# Drosophila melanogaster CG13690 (Ribonuclease H2 subunit A) [Q9VPP5]

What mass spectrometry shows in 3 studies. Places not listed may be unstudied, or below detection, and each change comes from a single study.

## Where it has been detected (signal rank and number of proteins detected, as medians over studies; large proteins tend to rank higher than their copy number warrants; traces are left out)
- preblastoderm embryo extract  no. 1100 of 2500 (1 study)
- larva  no. 3200 of 5000 (1 study)
- prepupa  no. 4100 of 6900 (1 study)

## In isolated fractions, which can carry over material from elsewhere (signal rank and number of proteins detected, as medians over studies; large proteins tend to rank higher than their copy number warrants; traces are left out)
- embryo, nucleus  no. 760 of 3600 (1 study)